== Homo sapiens Glutathione hydrolase 6 (GGT6) ==

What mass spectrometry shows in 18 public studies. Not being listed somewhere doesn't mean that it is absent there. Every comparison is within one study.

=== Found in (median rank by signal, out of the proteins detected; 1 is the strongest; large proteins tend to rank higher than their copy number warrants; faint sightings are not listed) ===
- urine  rank 760 of 2100 (6 studies, 360 to 1600)
- jejunal mucosa  rank 1800 of 6400 (1 study)
- tear fluid and conjunctival cells  rank 750 of 1100 (1 study)
- tear fluid  rank 1100 of 2100 (2 studies, 1000 to 1200)
- jejunal enteroids  rank 2100 of 6700 (1 study)
- jejunal enterocytes  rank 2100 of 6200 (1 study)
- colon goblet cells  rank 3400 of 6800 (1 study)
- intestinal epithelial cell monolayers  rank 3400 of 5500 (1 study)
- colon  rank 3300 of 4800 (1 study)
- colon organoids  rank 4200 of 6800 (1 study)
- enteroids  rank 4200 of 6300 (1 study)
- BT-20 cells  rank 5000 of 8100 (1 study)
- MDA-MB-468 cells  rank 6400 of 11000 (1 study)

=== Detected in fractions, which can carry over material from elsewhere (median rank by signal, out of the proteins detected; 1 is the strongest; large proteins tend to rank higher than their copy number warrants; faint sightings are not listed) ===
- colorectal cancer organoids, culture medium  rank 1100 of 3700 (1 study)

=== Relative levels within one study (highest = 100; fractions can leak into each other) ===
- SK-BR-3 cells 100, LCC2 cells 84, HCC1954 cells 54, HCC70 cells 33, down to HCC1569 cells 13
- T47D cells 100, BT-20 cells 42, HCC1143 cells 24, MDA-MB-157 cells 24, down to CAL-51 cells 17

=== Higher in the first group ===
- human jejunal enteroids derived from adult stem cells; basal-out suspension culture vs Matrigel culture, both in differentiation medium for 6 days: 2.6× (n=4)

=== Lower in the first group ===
- human MCF7 breast cancer cells; long-term estrogen-deprived (LTED) vs parental, both serum-starved and unstimulated: quantified only in parental 0 min (n=3)
- human MCF7 breast cancer cells; tamoxifen-resistant (TAMR) vs parental, both serum-starved and unstimulated: quantified only in parental 0 min (n=3)
- human MCF7 breast cancer cells; long-term estrogen-deprived (LTED) cells in their own estrogen-free medium vs parental cells in normal medium: quantified only in parental (n=3)
- human MCF7 breast cancer cells; tamoxifen-resistant (TAMR) cells with 4-hydroxytamoxifen vs parental cells in normal medium: quantified only in parental (n=3)